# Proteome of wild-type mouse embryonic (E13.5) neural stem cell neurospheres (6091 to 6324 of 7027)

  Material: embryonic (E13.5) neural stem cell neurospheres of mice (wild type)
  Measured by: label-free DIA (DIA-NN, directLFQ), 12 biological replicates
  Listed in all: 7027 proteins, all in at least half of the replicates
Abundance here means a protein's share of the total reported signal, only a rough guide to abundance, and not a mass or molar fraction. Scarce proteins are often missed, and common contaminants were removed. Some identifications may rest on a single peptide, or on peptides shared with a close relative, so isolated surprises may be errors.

Nsmce2: 3.2 ppm; Desi1: 3.2 ppm; Ilrun: 3.2 ppm; Fbxw4: 3.2 ppm; Lrriq3: 3.2 ppm; Tspan9: 3.2 ppm; Yipf5: 3.2 ppm; Zcrb1: 3.2 ppm; Fbxo40: 3.2 ppm; Pigo: 3.1 ppm; Chac2: 3.1 ppm; Sema6d: 3.1 ppm; Ttc21b: 3.1 ppm; N4bp2: 3.1 ppm; Sp1: 3.1 ppm; Ppp1r13l: 3.1 ppm; Ttc9: 3.1 ppm; Eogt: 3.1 ppm; Znf428: 3.1 ppm.
Phrf1: 3.1 ppm; Fbxo42: 3.1 ppm; Sult2a7: 3.1 ppm; Gm21834: 3.1 ppm; Pias1: 3.1 ppm; Nsmaf: 3.1 ppm; Gal3st2: 3.1 ppm; Cenpn: 3.1 ppm; Tmem143: 3.1 ppm; Kif20a: 3 ppm; Dpy19l4: 3 ppm; Tmem176b: 3 ppm; Bud23: 3 ppm; Dnajc24: 3 ppm; Snx24: 3 ppm; Cmtm3: 3 ppm; Lin9: 3 ppm; Atg101: 3 ppm; Tsks: 3 ppm.
Rab30: 3 ppm; Myocd: 3 ppm; Lipt2: 3 ppm; Ppm1h: 3 ppm; Rai14: 3 ppm; Edrf1: 3 ppm; Txnrd3: 3 ppm; Ppp1r11: 3 ppm; Lpo: 3 ppm; Cdca2: 2.9 ppm; Ccser2: 2.9 ppm; Trpc3: 2.9 ppm; Klhl11: 2.9 ppm; Mark4: 2.9 ppm; Frmpd1: 2.9 ppm; Pcdh9: 2.9 ppm; H2-L/H2-K1: 2.9 ppm; Nphp1: 2.9 ppm; Wnt7a: 2.9 ppm.
Gm3604: 2.9 ppm; Ddx28: 2.9 ppm; Rgs7bp: 2.9 ppm; Syt1: 2.9 ppm; Chrac1: 2.9 ppm; Tcp11l2: 2.9 ppm; Flrt3: 2.9 ppm; Fbxo4: 2.9 ppm; Rcan1: 2.9 ppm; Plxnc1: 2.9 ppm; Mad2l2: 2.9 ppm; Otulin: 2.9 ppm; Trmt10a: 2.9 ppm; Ero1b: 2.9 ppm; Jak2: 2.9 ppm; Dab1: 2.9 ppm; Elovl2: 2.9 ppm; Ankrd46: 2.9 ppm; Parp12: 2.9 ppm.
Asnsd1: 2.9 ppm; Tada3: 2.9 ppm; Pfn3: 2.9 ppm; Map2k5: 2.8 ppm; Mast4: 2.8 ppm; Snx10: 2.8 ppm; Tbc1d22a: 2.8 ppm; Pcmtd1: 2.8 ppm; Zfp869: 2.8 ppm; Btd: 2.8 ppm; Myh3/Myh10/Myh14/…: 2.8 ppm; Q9CQ90 (Uncharacterized protein C9orf85 homolog): 2.8 ppm; Dpyd: 2.8 ppm; Pdlim1: 2.8 ppm; Bco2: 2.8 ppm; Tmem259: 2.8 ppm; Plxdc2: 2.8 ppm; Cers6: 2.8 ppm; Bcl9: 2.8 ppm.
Kmt2c: 2.8 ppm; Prr12: 2.8 ppm; Serinc1: 2.8 ppm; Irak4: 2.8 ppm; Lamtor5: 2.8 ppm; Pde3b: 2.7 ppm; Timm8b: 2.7 ppm; Sez6: 2.7 ppm; Trim67/Trim9: 2.7 ppm; Stx16: 2.7 ppm; Pja1: 2.7 ppm; Map3k9: 2.7 ppm; Ids: 2.7 ppm; Natd1: 2.7 ppm; Kmt2d: 2.7 ppm; Setd6: 2.7 ppm; Med6: 2.7 ppm; Prxl2b: 2.7 ppm; Fancd2: 2.7 ppm.
Ntn1: 2.7 ppm; Rbfa: 2.7 ppm; Aspa: 2.7 ppm; Kat5: 2.7 ppm; Swi5: 2.7 ppm; Nudt17: 2.7 ppm; Rnpc3: 2.7 ppm; Mertk: 2.7 ppm; Prkd2: 2.7 ppm; Mpzl1: 2.7 ppm; Vkorc1: 2.7 ppm; Jtb: 2.7 ppm; Ushbp1: 2.7 ppm; S1pr1: 2.6 ppm; D17h6s53e: 2.6 ppm; Taf7: 2.6 ppm; Dynlt2b: 2.6 ppm; Tyw3: 2.6 ppm; Etd: 2.6 ppm.
Zfp41: 2.6 ppm; Ciao2a: 2.6 ppm; Ess2: 2.6 ppm; Fut9: 2.6 ppm; Gtdc1: 2.6 ppm; Adamts4: 2.6 ppm; Prmt6: 2.6 ppm; Sox4: 2.6 ppm; Pde1c: 2.6 ppm; Slc25a32: 2.6 ppm; Ptpdc1: 2.6 ppm; Uros: 2.6 ppm; Gnpnat1: 2.6 ppm; Prr14: 2.6 ppm; Polr3b: 2.6 ppm; Wnk2: 2.6 ppm; Birc2: 2.6 ppm; Mid1ip1: 2.6 ppm; Uqcc5: 2.6 ppm.
Nsrp1: 2.6 ppm; Rpp25l: 2.6 ppm; Custos: 2.6 ppm; Arf2: 2.6 ppm; Commd3: 2.6 ppm; Mrtfa: 2.6 ppm; Acbd6: 2.5 ppm; Lgals8: 2.5 ppm; Gnptg: 2.5 ppm; Adgrb1: 2.5 ppm; Commd7: 2.5 ppm; Smpd3: 2.5 ppm; Ttf2: 2.5 ppm; Sdhaf4: 2.5 ppm; Mbp: 2.5 ppm; Bnip3: 2.5 ppm; Klhl20: 2.5 ppm; Ankrd52: 2.5 ppm; Ndst1: 2.5 ppm.
Plekho1: 2.5 ppm; Def8: 2.5 ppm; Ddhd2: 2.5 ppm; Il12b: 2.5 ppm; Sc5d: 2.5 ppm; Manbal: 2.5 ppm; Foxred2: 2.5 ppm; Plch2: 2.5 ppm; Pdgfd: 2.5 ppm; Dcp2: 2.5 ppm; Tagln/Tagln3: 2.5 ppm; Inka2: 2.5 ppm; Pcyt1b: 2.5 ppm; Dnmbp: 2.5 ppm; Gjc3: 2.5 ppm; Arl13b: 2.5 ppm; Aebp2: 2.5 ppm; Rab11fip5: 2.5 ppm; Cyth3: 2.5 ppm.
Mex3d: 2.5 ppm; Lcp1/Pls3: 2.5 ppm; Cep152: 2.5 ppm; Ush2A: 2.5 ppm; Hrh1: 2.4 ppm; Paip2: 2.4 ppm; Twnk: 2.4 ppm; Caap1: 2.4 ppm; Rgs12: 2.4 ppm; Cdo1: 2.4 ppm; Speg: 2.4 ppm; Ski: 2.4 ppm; Wdr24: 2.4 ppm; Csmd2: 2.4 ppm; Bclaf3: 2.4 ppm; Cox7b: 2.4 ppm; Tom1l1: 2.4 ppm; Mgat1: 2.4 ppm; Fndc3b: 2.4 ppm.
Thap4: 2.4 ppm; Kdelr3: 2.4 ppm; Pign: 2.4 ppm; Bbs2: 2.4 ppm; Potefam1: 2.4 ppm; Ag2: 2.4 ppm; Dcun1d2/Dcun1d1: 2.4 ppm; Zbtb11: 2.4 ppm; Tysnd1: 2.4 ppm; Sap30l: 2.4 ppm; Or10j7: 2.4 ppm; Thrb/Thra: 2.4 ppm; Parp3: 2.4 ppm; Arhgap30/Arhgap33/Arhgap32: 2.4 ppm; Ptpn21: 2.4 ppm; Q9CRC3 (UPF0235 protein C15orf40 homolog): 2.4 ppm; Wipf1: 2.4 ppm; Axin1: 2.4 ppm; Ctdsp1: 2.3 ppm.
Hsf1: 2.3 ppm; Dnaaf9: 2.3 ppm; Fbxo6: 2.3 ppm; Zbtb2: 2.3 ppm; Grpel2: 2.3 ppm; Bap1: 2.3 ppm.